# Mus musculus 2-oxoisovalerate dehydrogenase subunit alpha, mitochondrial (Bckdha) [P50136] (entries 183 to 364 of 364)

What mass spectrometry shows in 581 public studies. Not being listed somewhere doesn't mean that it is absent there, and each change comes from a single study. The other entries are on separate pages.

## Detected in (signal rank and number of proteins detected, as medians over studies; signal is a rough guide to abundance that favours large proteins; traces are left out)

• retina: no. 3400 of 6100 (3 studies, 3000 to 5100)
• T cells: no. 3500 of 6100 (1 study)
• Paneth cells: no. 3000 of 4600 (1 study)
• distal colon: no. 3500 of 6000 (1 study)
• proximal colon: no. 3500 of 5900 (1 study)
• MEF cells: no. 3200 of 5100 (1 study)
• CD4+ T cells: no. 3900 of 7200 (4 studies, 3700 to 4900)
• liver sinusoidal endothelial cells: no. 3700 of 6500 (1 study)
• embryonic fibroblasts: no. 3800 of 6900 (12 studies, middle half 3400 to 4000)
• intestine: no. 4100 of 7800 (2 studies, 3100 to 5100)
• B cells: no. 3900 of 7000 (2 studies, 3400 to 4300)
• neocortex: no. 3400 of 5100 (1 study)
• embryo head: no. 4100 of 7400 (1 study)
• pancreatic cancer cells: no. 4100 of 7100 (1 study)
• CD8+ T cells: no. 4100 of 7100 (7 studies, 3700 to 5000)
• spinal cord macrophages: no. 4500 of 8400 (1 study)
• ileum: no. 3900 of 6100 (1 study)
• round spermatids: no. 4200 of 7000 (1 study)
• preosteoclasts: no. 3800 of 5600 (1 study)
• mini-oocytes: no. 3900 of 6000 (1 study)
• peritoneal macrophages: no. 4200 of 6800 (1 study)
• AML cells: no. 3900 of 5600 (1 study)
• femur: no. 4100 of 6200 (1 study)
• splenic red pulp macrophages: no. 4200 of 6400 (1 study)
• bone marrow inflammatory monocytes: no. 4300 of 6700 (1 study)
• forearm bone: no. 4300 of 6400 (1 study)
• C2C12 cells: no. 4800 of 7200 (1 study)
• Th2 cells: no. 4800 of 7200 (2 studies, 4700 to 4900)
• B16-F10 cells: no. 5100 of 7400 (1 study)

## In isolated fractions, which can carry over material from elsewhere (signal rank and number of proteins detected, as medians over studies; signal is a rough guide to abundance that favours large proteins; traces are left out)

• brown adipocytes, mitochondria: no. 140 of 3200 (1 study)
• liver, mitochondria: no. 190 of 2000 (7 studies, 99 to 530)
• brown adipose tissue, mitochondria: no. 160 of 1100 (6 studies, 100 to 230)
• liver, cytoplasm: no. 400 of 6600 (1 study)
• heart left ventricle, soluble fraction: no. 340 of 3800 (1 study)
• heart, mitochondria: no. 200 of 1300 (9 studies, middle half 200 to 250)
• kidney tubular epithelial cells, mitochondria: no. 210 of 1400 (1 study)
• liver, extracellular matrix: no. 310 of 2800 (1 study)
• heart, decellularized extracellular matrix: no. 340 of 2600 (1 study)
• kidney, mitochondria: no. 270 of 1600 (1 study)
• skeletal muscle, mitochondria: no. 230 of 1000 (1 study)
• liver, membranes: no. 450 of 3500 (1 study)
• heart, membranes: no. 490 of 3800 (2 studies, 370 to 610)
• primary hepatocytes, insoluble fraction: no. 380 of 2200 (1 study)
• frontal cortex, synaptosomes: no. 450 of 3000 (1 study)
• mesothelial cells, membranes: no. 740 of 6000 (1 study)
• liver, nuclear extract: no. 880 of 6500 (1 study)
• kidney, extracted fraction: no. 580 of 2300 (1 study)
• small intestinal epithelial cells, membranes: no. 1100 of 6400 (1 study)
• gastrocnemius muscle, soluble fraction: no. 890 of 4300 (1 study)
• brain, mitochondria: no. 800 of 3100 (1 study)
• brain and spinal cord, myelin: no. 1100 of 4400 (1 study)
• cerebral cortex, synaptoneurosomes: no. 1600 of 8600 (1 study)
• kidney, nuclear extract: no. 1500 of 7200 (1 study)
• stem cells, chromatin: no. 1200 of 4300 (1 study)
• embryonic stem cells, nucleus: no. 1900 of 6700 (1 study)
• striatum, synaptosomes: no. 2100 of 7800 (1 study)
• bone marrow, membranes: no. 2200 of 8500 (1 study)

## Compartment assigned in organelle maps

• mitochondrion: cortical neurons, liver, E14TG2a cells, RAW264.7 cells

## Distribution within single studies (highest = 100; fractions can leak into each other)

• right ventricle 100, left ventricle 94, left atrium 39, right atrium 33
• podocytes 100, mesangial cells 62, glomerular endothelial cells 40
• liver 100, kidney 82, brain 36
• kidney 100, lung 15, spleen 1, thymus 1
• BV-2 cells 100, microglia 25, cultured microglia 17
• liver 100, kidney 67, brain 28
• heart 100, liver 70, gonadal adipose tissue 69, subcutaneous white adipose tissue 64, down to bone marrow 7
• fractions of 4T1 cells: blebbisomes 100, 2800 g pellet 37, motile vesicles 35, large extracellular vesicles 17

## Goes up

• MYCi361 vs untreated, both activated — primary B cells from mouse lymph nodes — 1.7x (n=3)
• quizartinib (24 h) vs untreated — mouse Ba/F3 cells expressing FLT3-ITD with the insertion in the juxtamembrane domain — 1.6x (n=4)
• quizartinib (24 h) vs untreated — mouse Ba/F3 cells expressing FLT3-ITD with the insertion in the tyrosine kinase domain — 1.6x (n=4)
• voluntary wheel running vs sedentary, male mice at ZT4 — biceps femoris muscle of young mice — 1.6x (n=3)
• voluntary wheel running vs sedentary, female mice at ZT16 — biceps femoris muscle of young mice — 1.5x (n=3)
• LPS plus dexamethasone vs LPS alone (24 h) — bone marrow-derived macrophages differentiated in vitro with M-CSF from C57BL/6J mice — 1.6x (n=4)
• 12 weeks high-fat diet vs chow diet, in wild type — brown adipose tissue of mice — 1.8x (n=4)
• PD184352 (2 uM) vs no inhibitor, both GP33-stimulated for 24 h — CD8 T cells sorted from lymph nodes of P14 TCR-transgenic mice after in vitro peptide stimulation — 2.1x (n=3)
• Foxk1 knockout vs wild type, CD3/CD28 stimulation for 24 h — CD8+ T cells from wild-type mice — 1.8x (n=4)
• Lonp1 siRNA knockdown (48 h) vs non-targeting siRNA — immortalized mouse embryonic fibroblasts — quantified only in LONP1 KD (n=3)
• Clpp knockout plus Lonp1 knockdown vs control — immortalized mouse embryonic fibroblasts — quantified only in CLPP KO + LONP1 KD (n=3)
• Lonp1 siRNA knockdown vs non-targeting siRNA, both in Clpp knockout cells — immortalized mouse embryonic fibroblasts — quantified only in CLPP KO + LONP1 KD (n=3)
• mTOR inhibitor (48 h) vs untreated — mouse E14 embryonic stem cells — 1.6x (n=3)
• COX10 knockout vs wild type — gastrocnemius muscle of adult male mice — 1.9x (n=3)
• 4 weeks vs 1 week of age — kidney of C57BL/6J mice — 3.2x (n=10)
• IMT vs vehicle, both on a chow diet — liver tissue of adult male C57BL/6N mice on a chow diet — 1.5x (n=3)
• IMT vs vehicle, both on a chow diet — ultrapure mitochondria isolated from liver of adult male C57BL/6N mice on a chow diet — 1.8x (n=3)
• liver-specific Lonp1 knockout vs wild type — liver of mice — 2.5x (n=3)
• p62 S351A knock-in vs p62 wild type, both with hepatocyte Atg7 knockout — cytoplasmic fraction of livers from 3-month-old C57BL/6 mice — 1.8x
• p62 T352A knock-in vs p62 wild type, both with hepatocyte Atg7 knockout — cytoplasmic fraction of livers from 3-month-old C57BL/6 mice — 2.4x
• 24 h 2D culture of primary hepatocytes vs whole liver — primary hepatocytes isolated from liver of adult male C57BL/6NTac mice and 2D-cultured vs liver of adult male C57BL/6NTac mice — 3.5x (n=8)
• Mfn2 knockout vs control, at 8 weeks — YFP-high sorted Purkinje neurons of mice — 2.5x (n=3)
• cold (5 °C) vs thermoneutral (30 °C), 3 weeks — subcutaneous white adipose tissue of male C57BL/6J mice — 3.1x (n=5)
• 5% protein vs 20% protein diet, both high-carbohydrate, wild type — white adipose tissue of mice — 2.2x (n=4)

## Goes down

• Lactobacillus reuteri lysate vs untreated, day 8 of differentiation — 3T3-L1 adipocytes differentiated in culture — 3.3x (n=4)
• activated vs naive — primary B cells from mouse lymph nodes — 3.2x (n=3)
• LPS and IL-4 (24 h) vs naive — CD19+ B cells sorted from lymph nodes of adult C57BL/6 mice — 1.6x (n=3)
• anti-IgM + anti-CD40 + IL-4 (40 h) vs naive — B cells purified from lymph nodes of adult C57BL/6 mice — 1.5x (n=3)
• Compound 27 Elovl1 inhibitor (7 days) vs vehicle — membrane fraction of bone marrow cells from INR leukemic mice co-cultured with bone marrow endothelial cells — 1.9x (n=3)
• cold (6 °C) for 24 h vs thermoneutrality (30 °C) — crude mitochondrial fraction from brown adipose tissue of adult mice — 1.8x (n=3)
• 48 h of epiblast-like cell induction vs untreated — mouse embryonic stem cells (E14TG2a) differentiated towards epiblast-like cells — 1.5x (n=4)
• 72 h of epiblast-like cell induction vs untreated — mouse embryonic stem cells (E14TG2a) differentiated towards epiblast-like cells — 1.7x (n=4)
• 8 weeks high-fat diet vs 8 weeks regular chow — epididymal visceral white adipose tissue of mice — 3.5x (n=5)
• 4 weeks high-fat diet then 4 weeks chow vs 8 weeks regular chow — epididymal visceral white adipose tissue of mice — 4.5x (n=5)
• medium from Atg7 knockout adipocytes vs medium from wild type adipocytes, both on high-fat diet — medium conditioned for 24 h by gonadal white adipose tissue adipocytes from high-fat-diet-fed mice — 1.6x (n=4)
• Bud23 knockout (Mck-Cre) vs Cre-negative littermate control — hearts of 26-day-old Bud23 fl/fl mice — 1.7x (n=3)
• heterozygous Chchd10 mutant knock-in vs wild type — heart tissue of mice — 2.7x (n=4)
• cardiac-specific Cox10 knockout vs wild type — heart of young mice — 1.3x (n=5)
• Tfam knockout vs control — Percoll-purified mitochondria from hearts of mice — 1.5x (n=2)
• Mterf4 knockout vs control — Percoll-purified mitochondria from hearts of mice — 1.5x (n=4)
• Lrpprc knockout vs control — Percoll-purified mitochondria from hearts of mice — 1.7x (n=3)
• AAV wild-type Rbm20 vs PBS, in wild-type mice — hearts of mice — 1.8x (n=4)
• Rbm20-R636Q homozygous (DCM) vs wild type, both given PBS — hearts of mice — 1.9x (n=4)
• Rbm20 P635L knock-in vs wild type — NP-40 soluble fraction of left ventricles of 14-17 week old mice — 1.9x (n=6)
• Rbm20 R636Q knock-in vs wild type — NP-40 soluble fraction of left ventricles of 14-17 week old mice — 2.4x (n=6)
• day 4 neutrophils vs day 0 progenitors, control cells — neutrophils differentiated from mouse Hoxb8 cells for 4 days vs mouse Hoxb8 cell-derived progenitors, before differentiation — 1.7x (n=3)
• LPS (24 h) vs untreated, in wild type cells — immortalized adult-derived mouse microglial (IMG) cells — 1.8x (n=3)
• LPS (24 h) vs untreated, in Kdm5b knockout cells — immortalized adult-derived mouse microglial (IMG) cells — 2x (n=3)
• LPS (24 h) vs untreated — immortalized mouse macrophages (wild type) — 1.8x (n=3)
• LPS (24 h) vs untreated, in MARCKS knockout cells — immortalized mouse macrophages with CRISPR MARCKS knockout — 2.3x (n=3)
• wild-type Citrobacter rodentium infection vs uninfected — intestinal epithelial cells isolated from the colon of mice — 1.4x (n=2)
• unilateral ureteral obstruction vs sham operation — kidney of adult mice — 19x (n=5)
• high-fat diet, L-NAME and chronic hypoxia vs standard chow diet — left ventricle of adult mice — 1.7x (n=5)
• DEN-induced tumor vs nontumor tissue of DEN-treated mice — mitochondria isolated from liver of adult C3H/HeJ mice — 1.6x (n=9)
• SEKI melanoma xenograft cachexia vs tumour-free controls, females — liver of BALB/c nude mice — 1.3x (n=2)
• MYC-driven hepatocellular carcinoma (MYC on) vs normal liver (MYC off) — liver of LAP-tTA/tetO-MYC mice — 4.2x (n=9)
• NRF1 knockout vs control — liver of adult C57BL/6 mice — 3.7x (n=12)
• hepatocyte-specific Atg7 knockout vs control — cytoplasmic fraction of livers from 3-month-old C57BL/6 mice — 3.2x
• hepatocyte Atg7 knockout with p62 S351A vs control — cytoplasmic fraction of livers from 3-month-old C57BL/6 mice — 1.8x
• Neisseria OMVs (50 µg/mL, 24 h) vs PBS — mouse macrophages in culture — 1.7x (n=3)
• IL-4 vs untreated — cultured primary mouse mast cells — 1.7x (n=4)
• low arginine vs normal arginine medium, both with DMSO — mouse MBEC4 brain microvascular endothelial cells — 1.5x (n=3)
• low arginine vs normal arginine medium, both with GCN2iB — mouse MBEC4 brain microvascular endothelial cells — 1.6x (n=3)
• cycloheximide vs control — mouse NIH/3T3 fibroblasts — 1.8x (n=4)
• postnatal day 5 vs day 2 — oocytes isolated from mouse ovaries — 2.9x (n=6)
• postnatal day 10 vs day 5 — oocytes isolated from mouse ovaries — 1.6x (n=6)
• cerulein-induced acute pancreatitis vs sham — pancreas of mice — 1.5x (n=6)
• Pkp2 conditional knockout vs control — right ventricle of mice — 2.1x (n=5)
• high-fat diet, L-NAME and chronic hypoxia vs standard chow diet — right ventricle of adult mice — 1.8x (n=4)
• smooth muscle-specific LRP1 knockout vs wild type — superior mesenteric artery of 14-week-old mice — quantified only in wild type (n=4)
• high-fat diet vs control diet — visceral white adipose tissue of adult male C57BL/6 mice — 1.6x (n=6)

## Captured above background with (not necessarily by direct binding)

• SMNDC1 pull-down vs control pull-down — alpha-TC1.6 mouse pancreatic alpha cells — quantified only in SMNDC1 IP (n=2)
• SMNDC1 pull-down vs control pull-down — beta-TC3 mouse pancreatic beta cells — quantified only in SMNDC1 IP (n=2)
• Nex-TurboID vs wild type without TurboID — streptavidin pull-downs of biotinylated proteins from brain of adult mice — 2.7x (n=3)
• KLF5 antibody pull-down vs IgG control — anti-KLF5 and control IgG immunoprecipitations from mouse E14 embryonic stem cells — quantified only in ESC KLF5 (n=3)
• DBT antibody IP vs IgG IP, wild-type mice — anti-DBT immunoprecipitates from heart lysates of mice — 16x (n=3)
• DBT antibody IP vs IgG IP, mitolnc-deficient mice — anti-DBT immunoprecipitates from heart lysates of mice — 17x (n=3)
• SSBP1 antibody vs PABPC1 antibody — antibody-guided proximity-labeling pull-downs from mouse RAW264.7 macrophage cells — 6.2x (n=3)

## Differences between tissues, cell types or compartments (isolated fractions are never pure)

• isolated brain endothelial cells vs full brain tissue — Mus musculus — 2x higher (n=4)
• BFP-positive vs reporter-negative cells — FACS-sorted cells from mouse embryonic stem cell-derived gastruloids — 1.6x higher (n=3)
• heart vs skeletal muscle mitochondria, fed — Mus musculus mitochondria — 2.6x higher (n=5)
• kidney vs brain — Mus musculus — 2.2x higher (n=2)
• kidney vs brain — Mus musculus — 2.3x higher (n=2)
• kidney vs liver, ZT4 — Mus musculus nuclear extract — 2x lower (n=3)
• kidney vs liver, ZT10 — Mus musculus nuclear extract — 2.8x lower (n=3)
• left atrium vs left ventricle — heart tissue of mice — 2.4x lower (n=3)
• Lgr5-high cells vs Lgr5-low cells — Mus musculus — 1.8x higher (n=12)
• liver vs brain — Mus musculus — 2.8x higher (n=2)
• pericentric heterochromatin vs whole nuclei, liver — Mus musculus liver — quantified only in liver nuclei (n=3)
• liver vs brain — Mus musculus — 3.5x higher (n=2)
• lung vs kidney — Mus musculus — 7.6x lower (n=3)
• lung vs liver, ZT7 — Mus musculus nuclear extract — 6.8x lower (n=3)
• lung vs liver, ZT10 — Mus musculus nuclear extract — 13x lower (n=3)
• mesangial cells vs endothelial cells — Mus musculus — 1.6x higher (n=5)
• podocytes vs endothelial cells — Mus musculus — 2.5x higher (n=5)
• right atrium vs right ventricle — heart tissue of mice — 2.8x lower (n=3)
• tendon vs muscle-tendon junction — soleus muscle of mice, dissected into parts — 2.1x lower (n=4)

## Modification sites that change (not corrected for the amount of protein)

• S334 phosphorylation (P50136): dexamethasone vs untreated, both insulin-stimulated — mouse 3T3-L1 adipocytes differentiated in culture — 1.5x higher (n=4)
• S334 phosphorylation (P50136): TrkC D240A;D242A knock-in vs wild type — cortex of 4-6 week-old mice — 1.5x lower (n=4)
• S334+S344 phosphorylation (P50136): TrkC D240A;D242A knock-in vs wild type — cortex of 4-6 week-old mice — 1.8x lower (n=4)
• S336 phosphorylation (P50136): chronic insulin vs untreated, both insulin-stimulated — mouse 3T3-L1 adipocytes differentiated in culture — 2.8x higher (n=4)
• S336 phosphorylation (P50136): dexamethasone vs untreated, both insulin-stimulated — mouse 3T3-L1 adipocytes differentiated in culture — 2.9x higher (n=4)
• S336 phosphorylation (P50136): TNF vs untreated, both insulin-stimulated — mouse 3T3-L1 adipocytes differentiated in culture — 1.6x lower (n=4)
• S336 phosphorylation (P50136): chronic insulin vs untreated, both unstimulated — mouse 3T3-L1 adipocytes differentiated in culture — 3.1x higher (n=4)
• S336 phosphorylation (P50136): dexamethasone vs untreated, both unstimulated — mouse 3T3-L1 adipocytes differentiated in culture — 3x higher (n=4)
• S336 phosphorylation (P50136): quizartinib (24 h) vs untreated — mouse Ba/F3 cells expressing FLT3-ITD with the insertion in the juxtamembrane domain — 2.4x higher (n=4)
• S339 phosphorylation (P50136): dexamethasone vs untreated, both insulin-stimulated — mouse 3T3-L1 adipocytes differentiated in culture — 4x higher (n=4)
• S340 phosphorylation (P50136): dexamethasone vs untreated, both insulin-stimulated — mouse 3T3-L1 adipocytes differentiated in culture — 3x higher (n=4)
• S340 phosphorylation (P50136): dexamethasone vs untreated, both unstimulated — mouse 3T3-L1 adipocytes differentiated in culture — 6.2x higher (n=4)
• S344 phosphorylation (P50136): dexamethasone vs untreated, both insulin-stimulated — mouse 3T3-L1 adipocytes differentiated in culture — 2.8x higher (n=4)
• S344 phosphorylation (P50136): TNF vs untreated, both insulin-stimulated — mouse 3T3-L1 adipocytes differentiated in culture — 1.9x lower (n=4)
• S344 phosphorylation (P50136): dexamethasone vs untreated, both unstimulated — mouse 3T3-L1 adipocytes differentiated in culture — 3.4x higher (n=4)
• S344 phosphorylation (P50136): JAK2 V617F vs wild-type JAK2, both untreated — mouse Ba/F3 pro-B cells expressing JAK2 — quantified only in WT untreated (n=4)
• S344 phosphorylation (P50136): 72 h of epiblast-like cell induction vs untreated — mouse embryonic stem cells (E14TG2a) differentiated towards epiblast-like cells — 2.1x lower (n=4)
• Y342 phosphorylation (P50136): dexamethasone vs untreated, both insulin-stimulated — mouse 3T3-L1 adipocytes differentiated in culture — 1.9x higher (n=4)
• Y342 phosphorylation (P50136): dexamethasone vs untreated, both unstimulated — mouse 3T3-L1 adipocytes differentiated in culture — 5.1x higher (n=4)